Syntaxin-4 (Stx4) in Mus musculus (entries 1 to 150 of 301)

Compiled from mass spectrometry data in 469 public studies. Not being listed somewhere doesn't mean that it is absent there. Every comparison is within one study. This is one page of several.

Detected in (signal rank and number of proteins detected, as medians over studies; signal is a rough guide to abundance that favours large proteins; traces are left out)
• spinal cord macrophages; #340 of 8400 (1 study)
• visceral adipose tissue; #820 of 6300 (2 studies, 360 to 1300)
• superior mesenteric artery; #510 of 2400 (1 study)
• subcutaneous adipose tissue; #860 of 6200 (2 studies, 420 to 1300)
• liver-recruited macrophages; #780 of 4600 (1 study)
• cerebral microvessels; #670 of 2300 (1 study)
• glomeruli; #1600 of 9700 (1 study)
• cultured microglia; #1400 of 7000 (1 study)
• cortical astrocytes; #1300 of 6500 (1 study)
• femur; #1300 of 6200 (1 study)
• hepatoma cells; #1600 of 8600 (1 study)
• glomerular endothelial cells; #1100 of 4000 (1 study)
• mast cells; #1400 of 6600 (1 study)
• kidney glomerulus; #1600 of 8800 (1 study)
• MH22a cells; #1400 of 6300 (1 study)
• γδT17 cells; #1400 of 6100 (1 study)
• paw skin; #1500 of 6900 (2 studies, 1200 to 1900)
• podocytes; #1400 of 5500 (2 studies, 1200 to 1500)
• spinal cord; #1400 of 5300 (2 studies, 1000 to 1700)
• primary hepatocytes; #1300 of 4900 (2 studies, 1100 to 1500)
• pelvis; #1500 of 6100 (1 study)
• peritoneal macrophages; #1600 of 6800 (1 study)
• glomerulus; #1400 of 5100 (4 studies, 830 to 1800)
• spinal cord stem cell cultures; #1700 of 7700 (1 study)
• splenic red pulp macrophages; #1600 of 6400 (1 study)
• dorsal root ganglion; #1800 of 7900 (3 studies, 1400 to 2500)
• macrophages; #1500 of 5500 (2 studies, 1300 to 1700)
• thoracic aorta; #1900 of 7900 (1 study)
• sciatic nerve; #1700 of 6700 (4 studies, 900 to 2200)
• forearm bone; #1700 of 6400 (1 study)
• C2C12 myotubes; #1600 of 5300 (2 studies, 1400 to 1700)
• cecal submucosal edema; #1000 of 2100 (1 study)
• colon epithelium (Mus musculus with Citrobacter rodentium); #1700 of 6300 (1 study)
• adipose tissue; #1800 of 6500 (1 study)
• gonadal white adipocytes; #2000 of 7600 (1 study)
• mesangial cells; #1300 of 3500 (1 study)
• cardiac endothelial cells; #1100 of 2100 (1 study)
• Hoxb8-derived macrophages; #1600 of 5100 (2 studies, 1500 to 1700)
• fibroblasts; #2000 of 7900 (1 study)
• bone marrow inflammatory monocytes; #1900 of 6700 (1 study)
• intestine; #2000 of 7600 (3 studies, 1200 to 3000)
• hepatocytes; #1700 of 5300 (4 studies, 640 to 2600)
• GT1-7 cells; #1400 of 3700 (1 study)
• right atrium; #1800 of 5500 (2 studies, 1300 to 2200)
• bone marrow-derived macrophages; #1900 of 6200 (8 studies, middle half 1500 to 2200)
• kidney tubules; #1900 of 6100 (2 studies, 1600 to 2100)
• nucleus pulposus; #1600 of 4300 (1 study)
• epididymal white adipose tissue; #1800 of 5500 (4 studies, 1600 to 2000)
• cortex; #2000 of 6700 (1 study)
• intestinal epithelial cells; #2100 of 7300 (1 study)
• N9 microglia; #2000 of 6300 (1 study)
• brown adipose tissue; #1700 of 4700 (8 studies, middle half 1500 to 2000)
• lung; #1900 of 5800 (17 studies, middle half 1600 to 2400)
• diaphragm; #2000 of 6100 (1 study)
• aortic arch; #1000 of 1700 (1 study)
• calvaria; #1700 of 4600 (1 study)
• ovary; #2100 of 6900 (2 studies, 1000 to 3300)
• alveolar macrophages; #1600 of 4000 (1 study)
• left atrium; #1900 of 5300 (2 studies, 1400 to 2300)
• immortalized macrophages; #1500 of 3400 (2 studies, 980 to 2100)
• RAW264.7 cells; #1900 of 5100 (4 studies, 940 to 2500)
• pancreatic cancer cells; #2200 of 7100 (1 study)
• IMG microglial cells; #2300 of 7700 (2 studies, 1700 to 2900)
• induced regulatory T cells; #1600 of 3800 (1 study)
• preosteoclasts; #2000 of 5600 (1 study)
• skin; #2000 of 5400 (2 studies, 1600 to 2400)
• tenocytes; #2100 of 6200 (1 study)
• colon epithelial cells; #2100 of 5800 (4 studies, 1600 to 2800)
• gonadal adipose tissue; #2200 of 6400 (1 study)
• jejunum; #2400 of 7600 (2 studies, 2200 to 2600)
• tibialis anterior muscle; #1500 of 2800 (1 study)
• astrocytes; #2200 of 6200 (1 study)
• naive CD4+ T cells; #1700 of 3800 (1 study)
• RAW264.7 cells (Mus musculus with Streptococcus suis); #1500 of 2800 (1 study)
• microglia; #2200 of 6100 (8 studies, middle half 1500 to 2600)
• small intestine epithelium; #2000 of 4900 (1 study)
• peritoneal mast cells; #1900 of 4700 (1 study)
• immortalized bone marrow-derived macrophages; #1900 of 4400 (5 studies, 1200 to 2500)
• brain endothelial cells; #1900 of 4300 (5 studies, 870 to 2900)
• pulmonary artery smooth muscle cells; #1300 of 2200 (1 study)
• bone marrow-derived dendritic cells; #1500 of 2900 (2 studies, 1500 to 1600)
• colon; #2300 of 6100 (6 studies, 1500 to 3300)
• J774A.1 cells; #2200 of 5900 (1 study)
• fetal liver HSPCs; #1800 of 3800 (1 study)
• liver sinusoidal endothelial cells; #2400 of 6500 (1 study)
• liver endothelial cells; #1900 of 4100 (1 study)
• cortical thymic epithelial cells; #1600 of 2900 (1 study)
• circle of Willis; #1900 of 4000 (1 study)
• osteoclasts; #1700 of 3400 (1 study)
• Th17 cells; #2000 of 4600 (2 studies)
• aorta; #2000 of 4400 (3 studies, 1300 to 2400)
• pancreatic islets; #2800 of 8400 (3 studies, 1800 to 2800)
• lung neutrophils; #1900 of 4000 (2 studies, 1700 to 2100)
• intestinal crypts; #1900 of 3800 (2 studies, 1300 to 2500)
• back skin; #1800 of 3600 (1 study)
• stomach; #2700 of 7700 (3 studies, 2500 to 3500)
• thymus; #2700 of 7800 (3 studies, 2500 to 3800)
• kidney; #2400 of 5800 (18 studies, middle half 2200 to 2900)
• skin fibroblasts; #2300 of 5400 (1 study)
• bone marrow-derived dendritic cells (Mus musculus with Murine coronavirus); #1600 of 2600 (1 study)
• BV-2 cells; #2500 of 6200 (3 studies, 1900 to 3400)
• thalamus; #3000 of 8800 (1 study)
• natural killer cells; #2100 of 4600 (2 studies, 1700 to 2600)
• heart left ventricle; #2200 of 5000 (3 studies, 1400 to 2300)
• subcutaneous white adipose tissue; #2500 of 6100 (3 studies, 2000 to 3000)
• frontal cortex; #2400 of 5400 (2 studies, 2300 to 2400)
• gastrocnemius muscle; #2000 of 3800 (4 studies, 1800 to 2200)
• pancreas; #2800 of 7400 (2 studies, 2700 to 2900)
• C2C12 cells; #2500 of 6100 (2 studies, 2500 to 2600)
• skeletal muscle; #2000 of 3800 (8 studies, middle half 1600 to 2500)
• gastric epithelial cells; #2200 of 4400 (1 study)
• peritoneal exudate cells; #2300 of 4700 (1 study)
• quadriceps muscle; #2300 of 4700 (2 studies, 2200 to 2300)
• blood basophils; #2000 of 3700 (1 study)
• corpus callosum; #2400 of 5100 (2 studies, 1300 to 3400)
• tendon; #2000 of 3600 (1 study)
• hematopoietic progenitor cells; #2700 of 6600 (1 study)
• bone marrow neutrophils; #2100 of 4000 (3 studies, 1700 to 2500)
• B16-F10 cells; #2900 of 7400 (1 study)
• MutuDC cells; #2700 of 6400 (1 study)
• muscle; #2000 of 3500 (1 study)
• spermatogonia; #2300 of 4600 (1 study)
• left ventricle; #2400 of 4900 (4 studies, 1500 to 2900)
• spleen; #3000 of 7500 (9 studies, middle half 2400 to 3500)
• Y1 cells; #2000 of 3400 (1 study)
• heart; #2400 of 4700 (17 studies, middle half 2000 to 2700)
• lymph node T cells; #2900 of 7000 (1 study)
• pancreatic cancer organoids; #2500 of 5100 (1 study)
• embryonic fibroblasts; #2800 of 6400 (18 studies, middle half 2200 to 3100)
• brain; #2700 of 6100 (21 studies, middle half 2200 to 3700)
• right ventricle; #2500 of 4900 (3 studies, 1400 to 2800)
• alveolar type 2 cells; #2200 of 3700 (1 study)
• Hepa 1-6 cells; #3100 of 7800 (1 study)
• forebrain; #3100 of 7600 (1 study)
• hippocampus; #2800 of 6000 (17 studies, middle half 2600 to 4400)
• lymph node fibroblastic reticular cells; #1900 of 2800 (1 study)
• distal colon; #2800 of 6000 (1 study)
• proximal colon; #2800 of 5900 (1 study)
• CD4+ T cells; #3100 of 7100 (6 studies, 2400 to 3800)
• 3T3-L1 adipocytes; #2000 of 3000 (1 study)
• cancer-associated fibroblasts; #2700 of 5500 (1 study)
• Paneth cells (Mus musculus with Salmonella enterica); #2500 of 4600 (1 study)
• AML cells; #2800 of 5600 (1 study)
• liver; #2700 of 5300 (67 studies, middle half 1900 to 3100)
• B cells; #2900 of 6000 (3 studies, 2200 to 4600)
• heart infarct border zone; #2000 of 2900 (1 study)
• cerebellum; #2900 of 6300 (6 studies, 1700 to 3600)
• Paneth cells; #2500 of 4600 (1 study)
• peripheral nerve; #2000 of 2900 (1 study)
• naive CD8+ T cells; #2600 of 4700 (2 studies, 2400 to 2800)